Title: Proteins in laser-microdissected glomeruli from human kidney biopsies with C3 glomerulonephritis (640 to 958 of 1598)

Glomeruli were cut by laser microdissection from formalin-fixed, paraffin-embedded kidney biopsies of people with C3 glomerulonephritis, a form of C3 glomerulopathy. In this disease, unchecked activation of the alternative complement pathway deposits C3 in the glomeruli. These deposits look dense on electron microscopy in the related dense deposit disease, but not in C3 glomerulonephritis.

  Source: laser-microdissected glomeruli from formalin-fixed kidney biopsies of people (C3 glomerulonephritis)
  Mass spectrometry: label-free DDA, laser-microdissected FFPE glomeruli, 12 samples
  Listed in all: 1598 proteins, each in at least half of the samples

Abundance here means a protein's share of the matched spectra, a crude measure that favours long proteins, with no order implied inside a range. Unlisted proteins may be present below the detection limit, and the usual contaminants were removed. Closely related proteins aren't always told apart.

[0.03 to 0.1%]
A1BG (Alpha-1B-glycoprotein); AK2 (Adenylate kinase 2, mitochondrial); ARPC1A (Actin-related protein 2/3 complex subunit 1A); ATP6V1A (V-type proton ATPase catalytic subunit A); BANF1 (Barrier-to-autointegration factor); CIRBP (Cold-inducible RNA-binding protein); CPNE1 (Copine-1); CPNE3/CPNE6/CPNE9/… (Copine-3); CR1/CR1L (Complement receptor type 1); DEFA1/DEFA3 (Neutrophil defensin 1); ELAVL4/ELAVL2/ELAVL1 (ELAV-like protein 4); EPRS1 (Bifunctional glutamate/proline--tRNA ligase); GLO1 (Lactoylglutathione lyase); GNAL/GNAS (Guanine nucleotide-binding protein G(olf) subunit alpha); GNAZ/GNA11/GNA12 (Guanine nucleotide-binding protein G(z) subunit alpha); H1-4 (Histone H1.4); H2AX/H2AC1 (Histone H2AX); PDGFRB (Platelet-derived growth factor receptor beta); PSME1 (Proteasome activator complex subunit 1).
S100A4 (Protein S100-A4); TUBA1B/TUBA4B (Tubulin alpha-1B chain); TUBA4A (Tubulin alpha-4A chain); VWF (von Willebrand factor).

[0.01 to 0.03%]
ABI1 (Abl interactor 1); ACAA2 (3-ketoacyl-CoA thiolase, mitochondrial); ACLY (ATP-citrate synthase); ACO1 (Cytoplasmic aconitate hydratase); ACTR1B (Beta-centractin); ADIRF (Adipogenesis regulatory factor); AHCY (Adenosylhomocysteinase); AIF1 (Allograft inflammatory factor 1); AIF1L (Allograft inflammatory factor 1-like); AK3 (GTP:AMP phosphotransferase AK3, mitochondrial); AKR7A2/AKR7L (Aflatoxin B1 aldehyde reductase member 2); ALDH4A1 (Delta-1-pyrroline-5-carboxylate dehydrogenase, mitochondrial); ALYREF (THO complex subunit 4); ANP32CP/ANP32D/ANP32A (Putative uncharacterized protein ANP32CP); AP2M1 (AP-2 complex subunit mu); APMAP (Adipocyte plasma membrane-associated protein); APOC3 (Apolipoprotein C-III); APPL1 (DCC-interacting protein 13-alpha); APRT (Adenine phosphoribosyltransferase); AQP1 (Aquaporin-1).
ARF4 (ADP-ribosylation factor 4); ARF6 (ADP-ribosylation factor 6); ARL6IP5 (PRA1 family protein 3); ATP1B1 (Sodium/potassium-transporting ATPase subunit beta-1); ATP5F1C (ATP synthase F(1) complex subunit gamma, mitochondrial); ATP5F1D (ATP synthase F(1) complex subunit delta, mitochondrial); ATP5PD (ATP synthase peripheral stalk subunit d, mitochondrial); ATP6V1B1/ATP6V1B2 (V-type proton ATPase subunit B, kidney isoform); B2M (Beta-2-microglobulin); BST2 (Bone marrow stromal antigen 2); C1QB (Complement C1q subcomponent subunit B); C1QC (Complement C1q subcomponent subunit C); CALU (Calumenin); CAVIN2 (Caveolae-associated protein 2); CBX3 (Chromobox protein homolog 3); CCAR2 (Cell cycle and apoptosis regulator protein 2); CCT7 (T-complex protein 1 subunit eta); CD59 (CD59 glycoprotein); CDC37 (Hsp90 co-chaperone Cdc37); CDH13 (Cadherin-13).
CFHR3 (Complement factor H-related protein 3); CHCHD3 (MICOS complex subunit MIC19); CMPK1 (UMP-CMP kinase); COMT (Catechol O-methyltransferase); COPG1 (Coatomer subunit gamma-1); CORO2B (Coronin-2B); CORO6/CORO1C (Coronin-6); COX4I1 (Cytochrome c oxidase subunit 4 isoform 1, mitochondrial); COX5A (Cytochrome c oxidase subunit 5A, mitochondrial); CRK (Adapter molecule crk); CRYZ (Quinone oxidoreductase); CTNNB1 (Catenin beta-1); CTSB (Cathepsin B); CUTA (Protein CutA); CYB5A (Cytochrome b5); CYB5R1 (NADH-cytochrome b5 reductase 1); CYCS (Cytochrome c); DBI (Acyl-CoA-binding protein); DDOST (Dolichyl-diphosphooligosaccharide--protein glycosyltransferase 48 kDa subunit); DDX5 (Probable ATP-dependent RNA helicase DDX5).
DECR1 (2,4-dienoyl-CoA reductase [(3E)-enoyl-CoA-producing], mitochondrial); DHX15 (ATP-dependent RNA helicase DHX15); DLST (Dihydrolipoyllysine-residue succinyltransferase component of 2-oxoglutarate dehydrogenase complex, mitochondrial); DUSP3 (Dual specificity protein phosphatase 3); DYNC1LI2 (Cytoplasmic dynein 1 light intermediate chain 2); DYNLL1/DYNLL2 (Dynein light chain 1, cytoplasmic); DYNLRB2/DYNLRB1 (Dynein light chain roadblock-type 2); ECH1 (Delta(3,5)-Delta(2,4)-dienoyl-CoA isomerase, mitochondrial); ECHS1 (Enoyl-CoA hydratase, mitochondrial); EEF1B2 (Elongation factor 1-beta); EFHD1 (EF-hand domain-containing protein D1); EHD2 (EH domain-containing protein 2); EIF3A (Eukaryotic translation initiation factor 3 subunit A); EIF3B (Eukaryotic translation initiation factor 3 subunit B); EIF4A2 (Eukaryotic initiation factor 4A-II); EIF4A3 (Eukaryotic initiation factor 4A-III); ENDOD1 (Endonuclease domain-containing 1 protein); ENG (Endoglin); EPB41L5 (Band 4.1-like protein 5); ERH (Enhancer of rudimentary homolog).
ETFA (Electron transfer flavoprotein subunit alpha, mitochondrial); ETFB (Electron transfer flavoprotein subunit beta); ETHE1 (Persulfide dioxygenase ETHE1, mitochondrial); EWSR1 (RNA-binding protein EWS); FAH (Fumarylacetoacetase); FARP1 (FERM, ARHGEF and pleckstrin domain-containing protein 1); FBLN5 (Fibulin-5); FGF1 (Fibroblast growth factor 1); FH (Fumarate hydratase, mitochondrial); FKBP3 (Peptidyl-prolyl cis-trans isomerase FKBP3); G3BP1 (Ras GTPase-activating protein-binding protein 1); GBP1 (Guanylate-binding protein 1); GGCT (Gamma-glutamylcyclotransferase); GGT5 (Glutathione hydrolase 5 proenzyme); GLOD4 (Glyoxalase domain-containing protein 4); GNAQ (Guanine nucleotide-binding protein G(q) subunit alpha); GOLIM4 (Golgi integral membrane protein 4); GOT2 (Aspartate aminotransferase, mitochondrial); GPX1 (Glutathione peroxidase 1); GPX3 (Glutathione peroxidase 3).
GSR (Glutathione reductase, mitochondrial); GSS (Glutathione synthetase); GSTM3 (Glutathione S-transferase Mu 3); GSTO1 (Glutathione S-transferase omega-1); H2AC20/H2AC18 (Histone H2A type 2-C); H2BK1/H2BC12/H2BC4/… (Histone H2B type 2-K1); HADH (Hydroxyacyl-coenzyme A dehydrogenase, mitochondrial); HDGFL3 (Hepatoma-derived growth factor-related protein 3); HDLBP (Vigilin); HEBP1 (Heme-binding protein 1); HLA-C (HLA class I histocompatibility antigen, C alpha chain); HNRNPA0 (Heterogeneous nuclear ribonucleoprotein A0); HNRNPAB (Heterogeneous nuclear ribonucleoprotein A/B); HNRNPF (Heterogeneous nuclear ribonucleoprotein F); HSPE1 (10 kDa heat shock protein, mitochondrial); HTRA1 (Serine protease HTRA1); HUWE1 (E3 ubiquitin-protein ligase HUWE1); IGFBP7 (Insulin-like growth factor-binding protein 7); IGKV3-20 (Immunoglobulin kappa variable 3-20); INHBE (Inhibin beta E chain).
ITGA8 (Integrin alpha-8); ITGB3 (Integrin beta-3); ITIH1 (Inter-alpha-trypsin inhibitor heavy chain H1); ITIH2 (Inter-alpha-trypsin inhibitor heavy chain H2); JCHAIN (Immunoglobulin J chain); KCTD8/KCTD12 (BTB/POZ domain-containing protein KCTD8); KNG1 (Kininogen-1); KRT19 (Keratin, type I cytoskeletal 19); LAMA4 (Laminin subunit alpha-4); LANCL1 (Glutathione S-transferase LANCL1); LCN2 (Neutrophil gelatinase-associated lipocalin); LGALS3 (Galectin-3); LIN7A/LIN7B/LIN7C (Protein lin-7 homolog A); LUM (Lumican); MACROH2A2 (Core histone macro-H2A.2); MAL2 (Protein MAL2); MAPT (Microtubule-associated protein tau); MARS1 (Methionine--tRNA ligase, cytoplasmic); MCAM (Cell surface glycoprotein MUC18); MFGE8 (Lactadherin).
MMRN2 (Multimerin-2); MOGS (Mannosyl-oligosaccharide glucosidase); MT-CO2 (Cytochrome c oxidase subunit 2); MTDH (Protein LYRIC); MTHFD1 (C-1-tetrahydrofolate synthase, cytoplasmic); MYH11 (Myosin-11); NACA/NACA4P (Nascent polypeptide-associated complex subunit alpha, muscle-specific form); NAP1L1 (Nucleosome assembly protein 1-like 1); NAP1L4 (Nucleosome assembly protein 1-like 4); NDRG2 (Protein NDRG2); NDUFA13 (NADH dehydrogenase [ubiquinone] 1 alpha subcomplex subunit 13); NDUFS1 (NADH-ubiquinone oxidoreductase 75 kDa subunit, mitochondrial); NRIP2 (Nuclear receptor-interacting protein 2); NSFL1C (NSFL1 cofactor p47); ORM2 (Alpha-1-acid glycoprotein 2); OSTF1 (Osteoclast-stimulating factor 1); OTUB1 (Ubiquitin thioesterase OTUB1); P0DOX2 (Immunoglobulin alpha-2 heavy chain); PA2G4 (Proliferation-associated protein 2G4); PAFAH1B1 (Platelet-activating factor acetylhydrolase IB subunit beta).
PAFAH1B2 (Platelet-activating factor acetylhydrolase IB subunit alpha2); PDCD6 (Programmed cell death protein 6); PDHB (Pyruvate dehydrogenase E1 component subunit beta, mitochondrial); PDIA4 (Protein disulfide-isomerase A4); PDXK (Pyridoxal kinase); PEPD (Xaa-Pro dipeptidase); PFKL (ATP-dependent 6-phosphofructokinase, liver type); PGRMC1 (Membrane-associated progesterone receptor component 1); PHPT1 (14 kDa phosphohistidine phosphatase); PIGR (Polymeric immunoglobulin receptor); PNP (Purine nucleoside phosphorylase); POTEF/POTEE (POTE ankyrin domain family member F); PPP1R7 (Protein phosphatase 1 regulatory subunit 7); PPP2CA (Serine/threonine-protein phosphatase 2A catalytic subunit alpha isoform); PSAP (Prosaposin); PSMA3 (Proteasome subunit alpha type-3); PSMA5 (Proteasome subunit alpha type-5); PSMA6 (Proteasome subunit alpha type-6); PSMA7/PSMA8 (Proteasome subunit alpha type-7); PSMB1 (Proteasome subunit beta type-1).
PSMB4 (Proteasome subunit beta type-4); PSMC1 (26S proteasome regulatory subunit 4); PSMC3 (26S proteasome regulatory subunit 6A); PSMC4 (26S proteasome regulatory subunit 6B); PSMC6 (26S proteasome regulatory subunit 10B); PSMD11 (26S proteasome non-ATPase regulatory subunit 11); PSME2 (Proteasome activator complex subunit 2); PTGES3 (Prostaglandin E synthase 3); PTMA (Prothymosin alpha); PXN (Paxillin); PYGB (Glycogen phosphorylase, brain form); RAB10 (Ras-related protein Rab-10); RAB21 (Ras-related protein Rab-21); RAB2A/RAB2B (Ras-related protein Rab-2A); RAB5A (Ras-related protein Rab-5A); RAB5B (Ras-related protein Rab-5B); RAB6A/RAB39A/RAB6B (Ras-related protein Rab-6A); RAD23A (UV excision repair protein RAD23 homolog A); RALA (Ras-related protein Ral-A); RASIP1 (Ras-interacting protein 1).
RBM14 (RNA-binding protein 14); RBM39/RBM23 (RNA-binding protein 39); REEP5 (Receptor expression-enhancing protein 5); RPL11 (Large ribosomal subunit protein uL5); RPL12 (Large ribosomal subunit protein uL11); RPL13A/RPL13AP3 (Large ribosomal subunit protein uL13); RPL14 (Large ribosomal subunit protein eL14); RPL18A (Large ribosomal subunit protein eL20); RPL22/RPL22L1 (Large ribosomal subunit protein eL22); RPL23 (Large ribosomal subunit protein uL14); RPL23A (Large ribosomal subunit protein uL23); RPL24 (Large ribosomal subunit protein eL24); RPL26/RPL26L1 (Large ribosomal subunit protein uL24); RPL27 (Large ribosomal subunit protein eL27); RPL27A (Large ribosomal subunit protein uL15); RPL28 (Large ribosomal subunit protein eL28); RPL29 (Large ribosomal subunit protein eL29); RPL36 (Large ribosomal subunit protein eL36); RPLP1 (Large ribosomal subunit protein P1); RPLP2 (Large ribosomal subunit protein P2).
RPS10/RPS10P5 (Small ribosomal subunit protein eS10); RPS20 (Small ribosomal subunit protein uS10); RPS21 (Small ribosomal subunit protein eS21); RPS23 (Small ribosomal subunit protein uS12); RPS24 (Small ribosomal subunit protein eS24); RPS25 (Small ribosomal subunit protein eS25); RPS26/RPS26P11 (Small ribosomal subunit protein eS26); RPS28 (Small ribosomal subunit protein eS28); RTRAF (RNA transcription, translation and transport factor protein); S100A16 (Protein S100-A16); SAMHD1 (Deoxynucleoside triphosphate triphosphohydrolase SAMHD1); SAR1A (Small COPII coat GTPase SAR1A); SARNP (SAP domain-containing ribonucleoprotein); SARS1 (Serine--tRNA ligase, cytoplasmic); SCRN1 (Secernin-1); SDHA (Succinate dehydrogenase [ubiquinone] flavoprotein subunit, mitochondrial); SEC23A (Protein transport protein Sec23A); SEC31A (Protein transport protein Sec31A); SEPTIN8 (Septin-8); SERBP1 (SERPINE1 mRNA-binding protein 1).
SERPING1 (Plasma protease C1 inhibitor); SERPINI2/SERPINB9 (Serpin I2); SF1 (Splicing factor 1); SF3B2 (Splicing factor 3B subunit 2); SFXN3 (Sideroflexin-3); SH3BGRL3 (SH3 domain-binding glutamic acid-rich-like protein 3); SH3GLB1 (Endophilin-B1); SLC25A3 (Solute carrier family 25 member 3); SLC44A2 (Choline transporter-like protein 2); SLC4A1 (Band 3 anion transport protein); SNRNP70 (U1 small nuclear ribonucleoprotein 70 kDa); SNRPD1 (Small nuclear ribonucleoprotein Sm D1); SNRPD2 (Small nuclear ribonucleoprotein Sm D2); SNTB2 (Beta-2-syntrophin); SNX1 (Sorting nexin-1); SOD2 (Superoxide dismutase [Mn], mitochondrial); SPP2 (Secreted phosphoprotein 24); SPR (Sepiapterin reductase); SRI (Sorcin); SRP14 (Signal recognition particle 14 kDa protein).
SRSF10/SRSF12 (Serine/arginine-rich splicing factor 10); SRSF2/SRSF8 (Serine/arginine-rich splicing factor 2); SSBP1 (Single-stranded DNA-binding protein, mitochondrial); STX12 (Syntaxin-12); SUB1 (Activated RNA polymerase II transcriptional coactivator p15); SULT1A3/SULT1A4/SULT1A1/… (Sulfotransferase 1A3); SUN1 (SUN domain-containing protein 1); TBCA (Tubulin-specific chaperone A); TMED10 (Transmembrane emp24 domain-containing protein 10); TMEM109 (Voltage-gated monoatomic cation channel TMEM109); TMEM43 (Transmembrane protein 43); TOLLIP (Toll-interacting protein); TOM1 (Target of Myb1 membrane trafficking protein); TOM1L2 (TOM1-like protein 2); TOR1AIP1 (Torsin-1A-interacting protein 1); TPM2 (Tropomyosin beta chain); TPT1/TPT1P8 (Translationally-controlled tumor protein); TRIM25 (E3 ubiquitin/ISG15 ligase TRIM25); TRIOBP (TRIO and F-actin-binding protein); TRIP6 (Thyroid receptor-interacting protein 6).
TXNDC17 (Thioredoxin domain-containing protein 17); TXNDC5 (Thioredoxin domain-containing protein 5); TYMP (Thymidine phosphorylase); U2AF2 (Splicing factor U2AF 65 kDa subunit); UBE2L5/UBE2L3 (Ubiquitin-conjugating enzyme E2 L5); UBE2V2 (Ubiquitin-conjugating enzyme E2 variant 2); UQCRC2 (Cytochrome b-c1 complex subunit 2, mitochondrial); UQCRFS1P1/UQCRFS1 (Putative cytochrome b-c1 complex subunit Rieske-like protein 1); USO1 (General vesicular transport factor p115); VAMP1/VAMP2 (Vesicle-associated membrane protein 1); VAPB (Vesicle-associated membrane protein-associated protein B/C); VARS1 (Valine--tRNA ligase); VDAC1 (Non-selective voltage-gated ion channel VDAC1); WASL (Actin nucleation-promoting factor WASL); XPO1 (Exportin-1); YBX1/YBX2 (Y-box-binding protein 1).